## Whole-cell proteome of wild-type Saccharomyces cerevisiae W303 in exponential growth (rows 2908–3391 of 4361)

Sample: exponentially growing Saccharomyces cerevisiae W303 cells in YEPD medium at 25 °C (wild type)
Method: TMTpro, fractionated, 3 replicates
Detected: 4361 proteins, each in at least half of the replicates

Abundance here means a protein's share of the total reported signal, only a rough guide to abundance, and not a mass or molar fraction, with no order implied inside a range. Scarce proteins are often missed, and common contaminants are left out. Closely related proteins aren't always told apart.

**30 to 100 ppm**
ACE2
ACP1
ADA2
ADH4
ADR1
AEP1
AFI1
AGE1
AIM14
AIM19
AIM20
AIM39
AIR1
AKR2
ALG14
ALG3
APC1
APN2
APS3
APT2
ARC19
ARF3
ARP6
ART5
ASE1
ATG13
ATG18
ATG44
ATP15
ATP19
ATP25
AVO1
AVT7
BCK1
BER1
BMT5
BNA2
BNR1
BOL1
BOL3
BPH1
BRL1
BUD17
BUD32
BUD9
BUR2
CAF120
CAF4
CAK1
CCH1
CEP3
CFD1
CHK1
CHO1
CLB2
CLF1
CLP1
CMD1
CMR1
CNE1
COG1
COX10
COX8
CPR4
CRT10
CSC1
CSE2
CSF1
CSG2
CSN9
CTF8
CTK1
CUE1
CUE2
CUL3
CWC15
CWC2
CWC22
CWC27
DBF2
DBF4
DCC1
DCP1
DCR2
DCS2
DGK1
DGR2
DIE2
DOA4
DOG2
DPB3
DSE4
DSS1
DUS4
ECM30
ECT1
ELO1
ELP6
EMP46
ENV10
EOS1
EPL1
ERD2
ERG24
ERP3
ERP4
ERP5
ERP6
ERV2
ESBP6
ESL2
FAB1
FAD1
FAP1
FAR3
FKH1
FKH2
FMP25
FMP40
FMS1
FPK1
FRK1
FUN26
FZF1
GAB1
GCR2
GCV1
GEF1
GEM1
GIS4
GLE1
GNA1
GPB2
GPI12
GPI8
GPM3
GRX5
GSC2
GTF1
GTR2
GWT1
HAA1
HAT2
HOR7
HPC2
HRQ1
HST1
HTB2
HUA2
HUL5
HXT8
IBA57
IES2
IES3
INA17
INP51
INP54
IOC4
IRE1
ISC1
ITR2
IZH1
JHD2
JNM1
KAE1
KEI1
KEL2
KEX2
KIN28
KIP3
KNS1
KSS1
LAG2
LAM1
LAM5
LAM6
LCB5
LDB7
LDO16
LEA1
LEU3
LGE1
LMO1
LRS4
LSB5
LSM2
LST4
LST8
LTO1
LYS14
MAF1
MAG1
MAG2
MAK3
MCH4
MED1
MED6
MED7
MIC12
MLS1
MMS1
MNE1
MNT3
MOB2
MOT3
MPA43
MPD1
MPH1
MPP6
MPS3
MPT5
MRPL13
MRPL44
MRPL49
MRX6
MSB3
MSB4
MSI1
MSL5
MSN4
MSO1
MTF1
MTG1
MTO1
MTW1
MUD1
NAF1
NCE103
NCR1
NCS6
NHP6B
NMA2
NOP19
NPR3
NRT1
NUD1
NUF2
NUP42
NUR1
OCA1
OCA2
ODC1
OGG1
OPY2
ORC2
ORC3
ORC5
ORT1
OST5
PAD1
PAH1
PCL6
PDE1
PDH1
PDP3
PEF1
PET100
PET112
PET54
PEX13
PEX31
PEX6
PFY1
PHM8
PHO23
PHO4
PHO87
PHO89
PHR1
PIH1
PIN4
PKH1
PMS1
PMT6
POF1
POL31
POP4
POP8
POR2
PPZ2
PRM5
PRM8
PRP31
PRP46
PSF1
PSY4
PUN1
PUP3
PUS9
RAD30
RAX2
RBD2
RCF1
REX2
REX3
RHO4
RIB7
RIM11
RIT1
RMD5
RNH1
RNH203
ROX3
RPB7
RPC31
RPS26B
RPS9B
RRM3
RRP46
RRT14
RRT2
RTG3
SAK1
SAM3
SAP30
SAS4
SBE2
SCC2
SCC4
SCM3
SCO2
SDH4
SDH5
SEC22
SEF1
SEG2
SET1
SFT1
SFT2
SGF29
SHE9
SIP5
SIT1
SKG6
SLD5
SLM4
SMC6
SMD2
SMF1
SNC1
SNC2
SNF12
SNF6
SNP1
SNU56
SOL2
SPC29
SPE4
SPP1
SPT2
SPT20
SPT3
SRS2
SSK1
STB1
STE50
STP22
SUR1
SUR7
SWC5
SWD1
SWP1
SWR1
SWS2
SYC1
SYF1
TAD1
TAD3
TAF3
TAF8
TAF9
TAH11
TAT2
TCM62
TDA9
TEL2
TFB4
TFS1
TGL4
TGL5
THI7
THP2
THP3
TIM22
TIM8
TLG1
TMN3
TOA1
TPO3
TPO4
TRE1
TRF5
TRM112
TRM13
TSR2
TSR3
TTI2
TVP18
TVP23
TY1A-DR2
TY1B-H
TY3B-I
UBC13
UBC5
UBC6
UBC7
UBP7
UBR2
UFO1
UGA2
ULS1
UME6
UPF3
USE1
UTR2
VAM3
VHT1
VID22
VID30
VPH2
VPS29
VPS3
VPS64
VTC5
VTS1
WTM2
YAH1
YAP3
YBL086C
YBP2
YBR197C
YBR287W
YCR051W
YCR090C
YCR102C
YDL144C
YDL183C
YDR131C
YDR132C
YDR338C
YDR444W
YDR476C
YEA6
YFH7
YFR018C
YGL041W-A
YGR021W
YGR117C
YGR122W
YGR126W
YHC1
YHL008C
YIH1
YJL049W
YJL070C
YJR015W
YJR149W
YKL023W
YKL091C
YKR078W
YKU80
YLF2
YLL054C
YLR118C
YLR173W
YLR326W
YML018C
YML020W
YMR130W
YNL011C
YNR034W-A
YNR040W
YOR020W-A
YOR289W
YOR385W
YOS9
YPL067C
YPL247C
YPR063C
YPR084W
YPR114W
YSY6
YUH1
ZDS1